Adipocyte-derived extracellular vesicle proteins in diet-induced obese versus lean mice (ultracentrifugation-isolated)

Extracellular vesicles were isolated by differential ultracentrifugation from the adipocyte fraction of epididymal white adipose tissue of male C57BL/6J mice fed a high-fat diet for 4–6 months (obese and insulin-resistant) or chow (lean). Each sample was pooled from several mice.

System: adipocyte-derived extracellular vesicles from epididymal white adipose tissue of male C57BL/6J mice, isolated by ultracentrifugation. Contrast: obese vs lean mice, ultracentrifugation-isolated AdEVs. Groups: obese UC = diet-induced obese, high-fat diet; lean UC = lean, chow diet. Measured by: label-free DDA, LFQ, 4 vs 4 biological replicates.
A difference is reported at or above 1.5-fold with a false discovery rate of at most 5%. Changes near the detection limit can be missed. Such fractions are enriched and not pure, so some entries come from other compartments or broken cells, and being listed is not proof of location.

Of 1437 proteins tested, 192 were higher and 199 lower in “obese UC” than in “lean UC”.

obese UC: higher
gene_name,protein_name,fold
Mest,Mesoderm-specific transcript protein,6.8x
Lep,Leptin,6.7x
Pam,Peptidyl-glycine alpha-amidating monooxygenase,6x
Trp53i11,Tumor protein p53-inducible protein 11,5.1x
Nsdhl,"Sterol-4-alpha-carboxylate 3-dehydrogenase, decarboxylating",5.1x
Lgals3,Galectin-3,5.1x
Ephx1,Epoxide hydrolase 1,5x
Pltp,Phospholipid transfer protein,4.9x
Fabp5,Fatty acid-binding protein 5,4.7x
Igtp,Immunity-related GTPase family M protein 3,4.7x
Nudt7,Peroxisomal coenzyme A diphosphatase NUDT7,4.7x
Grpel1,"GrpE protein homolog 1, mitochondrial",4.3x
Vcam1,Vascular cell adhesion protein 1,4.2x
H1-2,Histone H1.2,4.1x
Serpinh1,Serpin H1,4.1x
Ctsd,Cathepsin D,4.1x
Sparc,SPARC,4x
Efhd2/Efhd1,EF-hand domain-containing protein D2,4x
Clu,Clusterin,3.9x
Lss,Lanosterol synthase,3.7x
Hnrnpa2b1,Heterogeneous nuclear ribonucleoproteins A2/B1,3.7x
Crtap,Cartilage-associated protein,3.6x
Macroh2a2,Core histone macro-H2A.2,3.4x
Lpcat3,Lysophospholipid acyltransferase 5,3.4x
Siglec1,Sialoadhesin,3.3x
Ikbip,Inhibitor of nuclear factor kappa-B kinase-interacting protein,3.3x
Rbp4,Retinol-binding protein 4,3.3x
Htra1,Serine protease HTRA1,3.3x
Arpc1b,Actin-related protein 2/3 complex subunit 1B,3.2x
Trarg1,Trafficking regulator of GLUT4 1,3x
Ctsz,Cathepsin Z,3x
Cd44,CD44 antigen,3x
H1-0,Histone H1.0,3x
Mpeg1,Macrophage-expressed gene 1 protein,2.9x
P4ha2,Prolyl 4-hydroxylase subunit alpha-2,2.9x
Ltc4s,Leukotriene C4 synthase,2.8x
Cpt1a,"Carnitine O-palmitoyltransferase 1, liver isoform",2.8x
Cyp51a1,Lanosterol 14-alpha demethylase,2.8x
Bst2,Bone marrow stromal antigen 2,2.8x
Scd1/Scd3/Scd2,Acyl-CoA desaturase 1,2.7x
Cstb,Cystatin-B,2.7x
Lxn,Latexin,2.7x
Sod3,Extracellular superoxide dismutase [Cu-Zn],2.7x
P4ha1,Prolyl 4-hydroxylase subunit alpha-1,2.7x
Vim,Vimentin,2.7x
Cap1,Adenylyl cyclase-associated protein 1,2.6x
Tapbp,Tapasin,2.6x
Man2b2,Epididymis-specific alpha-mannosidase,2.6x
Acsl5,Long-chain-fatty-acid--CoA ligase 5,2.6x
H2-Eb1,"H-2 class II histocompatibility antigen, E-B beta chain",2.6x
Hfe,Hereditary hemochromatosis protein homolog,2.6x
Gpd1,"Glycerol-3-phosphate dehydrogenase [NAD(+)], cytoplasmic",2.6x
Gpx7,Glutathione peroxidase 7,2.6x
Plod3,Multifunctional procollagen lysine hydroxylase and glycosyltransferase LH3,2.5x
Psap,Prosaposin,2.5x
Anxa1,Annexin A1,2.5x
P3h1,Prolyl 3-hydroxylase 1,2.5x
Arpc5,Actin-related protein 2/3 complex subunit 5,2.5x
Lrpap1,Alpha-2-macroglobulin receptor-associated protein,2.5x
S100a11,Protein S100-A11,2.4x
Slc25a10,Mitochondrial dicarboxylate carrier,2.4x
Col15a1,Collagen alpha-1(XV) chain,2.4x
Dcakd,Dephospho-CoA kinase domain-containing protein,2.4x
Lmna,Prelamin-A/C,2.4x
Tspan15,Tetraspanin-15,2.4x
Dhrsx,Polyprenol dehydrogenase,2.4x
Pm20d1,N-fatty-acyl-amino acid synthase/hydrolase PM20D1,2.4x
App,Amyloid-beta precursor protein,2.4x
Tmbim6,Bax inhibitor 1,2.4x
Mlec,Malectin,2.4x
Htatip2,Protein HTATIP2,2.4x
Asah1,Acid ceramidase,2.3x
H2az2/H2az1,Histone H2A.V,2.3x
Iqgap1,Ras GTPase-activating-like protein IQGAP1,2.3x
Cavin3,Caveolae-associated protein 3,2.3x
Rtn4,Reticulon-4,2.3x
Marcks,Myristoylated alanine-rich C-kinase substrate,2.3x
Cyp4b1,Cytochrome P450 4B1,2.3x
Tap2,Antigen peptide transporter 2,2.2x
Mesd,LRP chaperone MESD,2.2x
Npr3,Atrial natriuretic peptide receptor 3,2.2x
Hsd17b4,Peroxisomal multifunctional enzyme type 2,2.2x
Cd59a,CD59A glycoprotein,2.2x
Cspg4,Chondroitin sulfate proteoglycan 4,2.1x
Atl3,Atlastin-3,2.1x
Me1,NADP-dependent malic enzyme,2.1x
Mecr,"Enoyl-[acyl-carrier-protein] reductase, mitochondrial",2.1x
Creld1,Protein disulfide isomerase Creld1,2.1x
Actr3,Actin-related protein 3,2.1x
Arpc2,Actin-related protein 2/3 complex subunit 2,2.1x
Arpc3,Actin-related protein 2/3 complex subunit 3,2.1x
Mfge8,Lactadherin,2.1x
Idh3a,"Isocitrate dehydrogenase [NAD] subunit alpha, mitochondrial",2.1x
Ptprc,Receptor-type tyrosine-protein phosphatase C,2.1x
Cndp2,Cytosolic non-specific dipeptidase,2.1x
Dhrs1,Dehydrogenase/reductase SDR family member 1,2.1x
Itga4,Integrin alpha-4,2.1x
Itih5,Inter-alpha-trypsin inhibitor heavy chain H5,2.1x
Acsl1,Long-chain-fatty-acid--CoA ligase 1,2.1x
Hacl1,2-hydroxyacyl-CoA lyase 1,2.1x
B2m,Beta-2-microglobulin,2.1x
Dysf,Dysferlin,2.1x
Cygb,Cytoglobin,2.1x
Elmod2,ELMO domain-containing protein 2,2.1x
Arpc4,Actin-related protein 2/3 complex subunit 4,2.1x
Reep5,Receptor expression-enhancing protein 5,2.1x
Pdia5,Protein disulfide-isomerase A5,2x
Tecr,Very-long-chain enoyl-CoA reductase,2x
Manf,Mesencephalic astrocyte-derived neurotrophic factor,2x
Aldh9a1,4-trimethylaminobutyraldehyde dehydrogenase,2x
Sod2,"Superoxide dismutase [Mn], mitochondrial",2x
Actr2,Actin-related protein 2,2x
Agpat2,1-acyl-sn-glycerol-3-phosphate acyltransferase beta,2x
Cyp4v2,Cytochrome P450 4V2,1.9x
Faf2,FAS-associated factor 2,1.9x
Bgn,Biglycan,1.9x
Slc38a10,Solute carrier family 38 member 10,1.9x
Cat,Catalase,1.9x
Sumo2/Sumo3,Small ubiquitin-related modifier 2,1.9x
H2-K1,"H-2 class I histocompatibility antigen, K-B alpha chain",1.9x
Aga,N(4)-(beta-N-acetylglucosaminyl)-L-asparaginase,1.9x
Calu,Calumenin,1.9x
Mme,Neprilysin,1.9x
Stip1,Stress-induced-phosphoprotein 1,1.9x
Myo5a,Unconventional myosin-Va,1.9x
Copb2,Coatomer subunit beta',1.9x
Stom,Stomatin,1.9x
Ctsl,Procathepsin L,1.9x
Esyt2,Extended synaptotagmin-2,1.9x
Pcyox1,Prenylcysteine oxidase 1,1.9x
Lama2,Laminin subunit alpha-2,1.8x
Pex11a,Peroxisomal membrane protein 11A,1.8x
H2-D1,"H-2 class I histocompatibility antigen, D-B alpha chain",1.8x
Slc25a17,Peroxisomal membrane protein PMP34,1.8x
Cpq,Carboxypeptidase Q,1.8x
Copg1,Coatomer subunit gamma-1,1.8x
Ywhaq,14-3-3 protein theta,1.8x
Daglb,Diacylglycerol lipase-beta,1.8x
Actg1/Actb,"Actin, cytoplasmic 2",1.8x
Fkbp7,Peptidyl-prolyl cis-trans isomerase FKBP7,1.8x
G6pdx,Glucose-6-phosphate 1-dehydrogenase X,1.8x
Cavin2,Caveolae-associated protein 2,1.8x
Lrrc8d,Volume-regulated anion channel subunit LRRC8D,1.8x
P4hb,Protein disulfide-isomerase,1.8x
Ctsb,Cathepsin B,1.8x
Ero1a,ERO1-like protein alpha,1.8x
Sts,Steryl-sulfatase,1.7x
Rrbp1,Ribosome-binding protein 1,1.7x
Man2b1,Lysosomal alpha-mannosidase,1.7x
Plbd2,Putative phospholipase B-like 2,1.7x
Ppp2r5a,Serine/threonine-protein phosphatase 2A 56 kDa regulatory subunit alpha isoform,1.7x
Slc25a20,Mitochondrial carnitine/acylcarnitine carrier protein,1.7x
Pdia3,Protein disulfide-isomerase A3,1.7x
Tmed3,Transmembrane emp24 domain-containing protein 3,1.7x
Chchd6,MICOS complex subunit Mic25,1.7x
Cyb5b,Cytochrome b5 type B,1.7x
Itga7,Integrin alpha-7,1.7x
Pofut1,GDP-fucose protein O-fucosyltransferase 1,1.7x
Tap1,Antigen peptide transporter 1,1.7x
Mcfd2,Multiple coagulation factor deficiency protein 2 homolog,1.7x
Cavin1,Caveolae-associated protein 1,1.6x
Bcap31,B-cell receptor-associated protein 31,1.6x
Itpr1,"Inositol 1,4,5-trisphosphate-gated calcium channel ITPR1",1.6x
Fasn,Fatty acid synthase,1.6x
Septin11,Septin-11,1.6x
Cnpy4,Protein canopy homolog 4,1.6x
H2-Ab1,"H-2 class II histocompatibility antigen, A beta chain",1.6x
Cybc1,Cytochrome b-245 chaperone 1,1.6x
Acox1,Peroxisomal acyl-coenzyme A oxidase 1,1.6x
Aldh3b2,Aldehyde dehydrogenase family 3 member B2,1.6x
Rdh11,Retinol dehydrogenase 11,1.6x
Fkbp9,Peptidyl-prolyl cis-trans isomerase FKBP9,1.6x
Septin2,Septin-2,1.6x
Lclat1,Lysocardiolipin acyltransferase 1,1.6x
Sec61b,Protein transport protein Sec61 subunit beta,1.6x
Gnpat,Dihydroxyacetone phosphate acyltransferase,1.6x
Myo1d,Unconventional myosin-Id,1.6x
Ubl3,Ubiquitin-like protein 3,1.6x
Txndc12,Thioredoxin domain-containing protein 12,1.6x
Sptbn1,"Spectrin beta chain, non-erythrocytic 1",1.6x
Cd1d1/Cd1d2,Antigen-presenting glycoprotein CD1d1,1.5x
Ltbp3,Latent-transforming growth factor beta-binding protein 3,1.5x
Ppib,Peptidyl-prolyl cis-trans isomerase B,1.5x
Txndc5,Thioredoxin domain-containing protein 5,1.5x
Hspg2,Basement membrane-specific heparan sulfate proteoglycan core protein,1.5x
Golim4,Golgi integral membrane protein 4,1.5x
Hadhb,"Trifunctional enzyme subunit beta, mitochondrial",1.5x
Hsdl2,Hydroxysteroid dehydrogenase-like protein 2,1.5x
Comt,Catechol O-methyltransferase,1.5x

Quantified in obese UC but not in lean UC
symbol,description,replicates_detected
Tmem135,Transmembrane protein 135,4/4
Pcyox1l,Prenylcysteine oxidase 1-like,4/4
Prxl2b,Prostamide/prostaglandin F synthase,4/4

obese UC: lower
gene_name,protein,fold
Cyp2e1,Cytochrome P450 2E1,64x
Cyp2f2,Cytochrome P450 2F2,22x
Prom1,Prominin-1,11x
Hsd11b1,11-beta-hydroxysteroid dehydrogenase 1,9.9x
Cfd,Complement factor D,9.8x
Cuzd1,CUB and zona pellucida-like domain-containing protein 1,9.6x
Vcan,Versican core protein,7.9x
Abcg2,Broad substrate specificity ATP-binding cassette transporter ABCG2,5.7x
Akr1b7,Aldo-keto reductase family 1 member B7,5.4x
B3galt2,"Beta-1,3-galactosyltransferase 2",5.1x
Chdh,"Choline dehydrogenase, mitochondrial",4.9x
Cachd1,VWFA and cache domain-containing protein 1,4.6x
Cd14,Monocyte differentiation antigen CD14,4.2x
Myo1b,Unconventional myosin-Ib,4.2x
Thbd,Thrombomodulin,4.2x
Lman2l,VIP36-like protein,4.1x
Lrp2,Low-density lipoprotein receptor-related protein 2,4x
Tfrc,Transferrin receptor protein 1,3.9x
Abcb1a/Abcb1b,ATP-dependent translocase ABCB1,3.8x
Actc1/Acta2,"Actin, alpha cardiac muscle 1",3.7x
Ces1f,Carboxylesterase 1F,3.5x
Gsta3,Glutathione S-transferase A3,3.5x
Col6a6,Collagen alpha-6(VI) chain,3.5x
Myl9,Myosin regulatory light polypeptide 9,3.5x
Sfxn1,Sideroflexin-1,3.4x
Ca3,Carbonic anhydrase 3,3.4x
Ces1d,Carboxylesterase 1D,3.3x
Atp11c,Phospholipid-transporting ATPase 11C,3.3x
Sort1,Sortilin,3.3x
Retn,Resistin,3.3x
Aldh1a1,Aldehyde dehydrogenase 1A1,3.2x
Itga2b,Integrin alpha-IIb,3.1x
Nt5e,5'-nucleotidase,3x
Upk3b,Uroplakin-3b,3x
Lrg1,Leucine-rich HEV glycoprotein,3x
Jup,Junction plakoglobin,2.9x
Ptges,Prostaglandin E synthase,2.9x
Lnpep,Leucyl-cystinyl aminopeptidase,2.9x
Cyp2d22,Cytochrome P450,2.9x
Mogat1,2-acylglycerol O-acyltransferase 1,2.9x
Gpm6a,Neuronal membrane glycoprotein M6-a,2.8x
Pon1,Serum paraoxonase/arylesterase 1,2.8x
Scn7a,Sodium channel protein type 7 subunit alpha,2.8x
Myh11,Myosin-11,2.8x
Pzp,Pregnancy zone protein,2.7x
Ndufs3,"NADH dehydrogenase [ubiquinone] iron-sulfur protein 3, mitochondrial",2.7x
Fbn2,Fibrillin-2,2.6x
Psmb2,Proteasome subunit beta type-2,2.6x
Timm21,Mitochondrial import inner membrane translocase subunit Tim21,2.6x
Col6a5,Collagen alpha-5(VI) chain,2.5x
Gpd2,"Glycerol-3-phosphate dehydrogenase, mitochondrial",2.5x
Fcgrt,IgG receptor FcRn large subunit p51,2.5x
Retsat,"All-trans-retinol 13,14-reductase",2.5x
Nherf1,Na(+)/H(+) exchange regulatory cofactor NHE-RF1,2.5x
Art3,Ecto-ADP-ribosyltransferase 3,2.4x
Trappc5,Trafficking protein particle complex subunit 5,2.4x
Dpp4,Dipeptidyl peptidase 4,2.4x
Maob,Amine oxidase [flavin-containing] B,2.4x
Psmb5,Proteasome subunit beta type-5,2.4x
Ano6,Anoctamin-6,2.4x
Insr,Insulin receptor,2.4x
Cyb5a,Cytochrome b5,2.3x
Atp2b4,Plasma membrane calcium-transporting ATPase 4,2.3x
Rpl27a,Large ribosomal subunit protein uL15,2.3x
Lmf1,Lipase maturation factor 1,2.3x
Eftud2,116 kDa U5 small nuclear ribonucleoprotein component,2.3x
Rpl10/Rpl10l,Large ribosomal subunit protein uL16,2.3x
Zmpste24,CAAX prenyl protease 1 homolog,2.3x
Lgals12,Galectin-12,2.2x
Dap3,Small ribosomal subunit protein mS29,2.2x
Cept1,Choline/ethanolaminephosphotransferase 1,2.2x
Parp4,Protein mono-ADP-ribosyltransferase PARP4,2.2x
Fga,Fibrinogen alpha chain,2.2x
S100a13,Protein S100-A13,2.2x
Csnk2a1,Casein kinase II subunit alpha,2.1x
Fmo2,Dimethylaniline monooxygenase [N-oxide-forming] 2,2.1x
Hk2,Hexokinase-2,2.1x
Slc4a1,Band 3 anion transport protein,2.1x
Rpsa,Small ribosomal subunit protein uS2,2.1x
Man2a1,Alpha-mannosidase 2,2.1x
Slc27a1,Long-chain fatty acid transport protein 1,2.1x
Cd302,CD302 antigen,2.1x
Glb1l2,Beta-galactosidase-1-like protein 2,2.1x
Rps28,Small ribosomal subunit protein eS28,2.1x
Mrps6,Small ribosomal subunit protein bS6m,2.1x
Abca9,ATP-binding cassette sub-family A member 9,2.1x
Tmem53,Transmembrane protein 53,2.1x
Tep1,Telomerase protein component 1,2.1x
Rpl12,Large ribosomal subunit protein uL11,2x
Fgg,Fibrinogen gamma chain,2x
Niban1,Protein Niban 1,2x
Npr1,Atrial natriuretic peptide receptor 1,2x
Tm9sf3,Transmembrane 9 superfamily member 3,2x
Pygb/Pygm,"Glycogen phosphorylase, brain form",2x
Dgat1,Diacylglycerol O-acyltransferase 1,2x
Rpl15,Large ribosomal subunit protein eL15,2x
Mrps9,Small ribosomal subunit protein uS9m,2x
Mrps23,Small ribosomal subunit protein mS23,1.9x
Csnk2b,Casein kinase II subunit beta,1.9x
Slc44a2,Choline transporter-like protein 2,1.9x
Rpl30,Large ribosomal subunit protein eL30,1.9x
Rpl5,Large ribosomal subunit protein uL18,1.9x
Gpat3,Glycerol-3-phosphate acyltransferase 3,1.9x
Slc2a8,"Solute carrier family 2, facilitated glucose transporter member 8",1.9x
Enpp5,Ectonucleotide pyrophosphatase/phosphodiesterase family member 5,1.9x
Ptgis,Prostacyclin synthase,1.9x
Ndufs2,"NADH dehydrogenase [ubiquinone] iron-sulfur protein 2, mitochondrial",1.9x
Uqcrfs1,"Cytochrome b-c1 complex subunit Rieske, mitochondrial",1.9x
Csnk2a2,Casein kinase II subunit alpha',1.9x
Rpl10a,Large ribosomal subunit protein uL1,1.9x
Clec10a,C-type lectin domain family 10 member A,1.9x
Susd2,Sushi domain-containing protein 2,1.9x
Plxdc2,Plexin domain-containing protein 2,1.9x
Rplp2,Large ribosomal subunit protein P2,1.9x
Dlg1,Disks large homolog 1,1.9x
Mcam,Cell surface glycoprotein MUC18,1.9x
Gpx3,Glutathione peroxidase 3,1.9x
Cdh13,Cadherin-13,1.9x
Pdcd6,Programmed cell death protein 6,1.9x
Gstp1/Gstp2,Glutathione S-transferase P 1,1.8x
Cers2,Ceramide synthase 2,1.8x
Sgpl1,Sphingosine-1-phosphate lyase 1,1.8x
Mrc1,Macrophage mannose receptor 1,1.8x
Mtarc2,Mitochondrial amidoxime reducing component 2,1.8x
Ndufv1,"NADH dehydrogenase [ubiquinone] flavoprotein 1, mitochondrial",1.8x
Abcd2,ATP-binding cassette sub-family D member 2,1.8x
Rpl13a,Large ribosomal subunit protein uL13,1.8x
Bri3bp,BRI3-binding protein,1.8x
Psmb6,Proteasome subunit beta type-6,1.8x
Ogfod3,2-oxoglutarate and iron-dependent oxygenase domain-containing protein 3,1.8x
Ndufb4,NADH dehydrogenase [ubiquinone] 1 beta subcomplex subunit 4,1.8x
Rpl11,Large ribosomal subunit protein uL5,1.8x
Smpdl3b,Acid sphingomyelinase-like phosphodiesterase 3b,1.8x
Atp6v0a2,V-type proton ATPase 116 kDa subunit a 2,1.7x
Cntfr,Ciliary neurotrophic factor receptor subunit alpha,1.7x
Spcs3,Signal peptidase complex subunit 3,1.7x
Ergic2,Endoplasmic reticulum-Golgi intermediate compartment protein 2,1.7x
Kdsr,3-ketodihydrosphingosine reductase,1.7x
Mgst1,Microsomal glutathione S-transferase 1,1.7x
Cox4i1,"Cytochrome c oxidase subunit 4 isoform 1, mitochondrial",1.7x
Aqp1,Aquaporin-1,1.7x
Anxa3,Annexin A3,1.7x
Nptn,Neuroplastin,1.7x
Ezr,Ezrin,1.7x
Fmo1,Flavin-containing monooxygenase 1,1.7x
Psma7,Proteasome subunit alpha type-7,1.7x
Rps2,Small ribosomal subunit protein uS5,1.7x
Ndufs5,NADH dehydrogenase [ubiquinone] iron-sulfur protein 5,1.7x
Egfr,Epidermal growth factor receptor,1.7x
Gpaa1,GPI-anchor transamidase component GPAA1,1.7x
Cacna2d1,Voltage-dependent calcium channel subunit alpha-2/delta-1,1.7x
Ndrg1,Protein NDRG1,1.7x
Fmo5,Flavin-containing monooxygenase 5,1.7x
Dpep1,Dipeptidase 1,1.7x
Lrp1,Prolow-density lipoprotein receptor-related protein 1,1.7x
Slc1a5,Neutral amino acid transporter B(0),1.7x
Psma1,Proteasome subunit alpha type-1,1.7x
Eif6,Eukaryotic translation initiation factor 6,1.7x
Ndufa9,"NADH dehydrogenase [ubiquinone] 1 alpha subcomplex subunit 9, mitochondrial",1.7x
Ndufb5,"NADH dehydrogenase [ubiquinone] 1 beta subcomplex subunit 5, mitochondrial",1.7x
Cd5l,CD5 antigen-like,1.7x
Sdf4,45 kDa calcium-binding protein,1.6x
Trappc8,Trafficking protein particle complex 8,1.6x
Ncstn,Nicastrin,1.6x
Rps11,Small ribosomal subunit protein uS17,1.6x
Gnaq,Guanine nucleotide-binding protein G(q) subunit alpha,1.6x
Atp5pf,"ATP synthase peripheral stalk subunit F6, mitochondrial",1.6x
Rps9,Small ribosomal subunit protein uS4,1.6x
Rpl7a,Large ribosomal subunit protein eL8,1.6x
Abhd15,Protein ABHD15,1.6x
Napa,Alpha-soluble NSF attachment protein,1.6x
Endod1,Endonuclease domain-containing 1 protein,1.6x
Steap4,Metalloreductase STEAP4,1.6x
Atp5pb,"ATP synthase peripheral stalk subunit b, mitochondrial",1.6x
Ace,Angiotensin-converting enzyme,1.6x
Rpl14,Large ribosomal subunit protein eL14,1.6x
Ftl1,Ferritin light chain 1,1.6x
Stim1,Stromal interaction molecule 1,1.6x
Tmt1a,Methyltransferase like 7A1,1.6x
H6pd,GDH/6PGL endoplasmic bifunctional protein,1.6x
Sypl1,Synaptophysin-like protein 1,1.5x
Cr1l,Complement component receptor 1-like protein,1.5x
Tmcc3,Transmembrane and coiled-coil domain protein 3,1.5x
Rps25,Small ribosomal subunit protein eS25,1.5x
Rpl7,Large ribosomal subunit protein uL30,1.5x
Mrps22,Small ribosomal subunit protein mS22,1.5x
Mvp,Major vault protein,1.5x
Pbxip1,Pre-B-cell leukemia transcription factor-interacting protein 1,1.5x
Sntb2,Beta-2-syntrophin,1.5x
Uqcrc1,"Cytochrome b-c1 complex subunit 1, mitochondrial",1.5x
Abca1,Phospholipid-transporting ATPase ABCA1,1.5x

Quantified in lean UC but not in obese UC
gene_name,protein_name,replicates_detected
Slc12a9,Solute carrier family 12 member 9,4/4
Tpm2,Tropomyosin beta chain,4/4
Slc43a1,Large neutral amino acids transporter small subunit 3,4/4
Tst,Thiosulfate sulfurtransferase,4/4
Itga2,Integrin alpha-2,4/4
Agt,Angiotensinogen,4/4
Gnb4,Guanine nucleotide-binding protein subunit beta-4,4/4
Slc29a3,Equilibrative nucleoside transporter 3,4/4

Vesicles from obese mice carry more leptin, retinol-binding protein 4 and Fabp5, and less complement factor D (adipsin), a protein whose level in adipose tissue is known to fall in obesity.